Glycine max LOC100819609 60S ribosomal protein L7a [A0A0R0KWB3]

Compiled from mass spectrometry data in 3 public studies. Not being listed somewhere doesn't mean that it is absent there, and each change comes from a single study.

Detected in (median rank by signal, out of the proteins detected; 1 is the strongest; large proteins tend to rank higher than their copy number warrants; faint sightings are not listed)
* radicle  no. 160 of 3100 (1 study)
* root  no. 240 of 5500 (1 study)
* tofu  no. 380 of 1300 (1 study)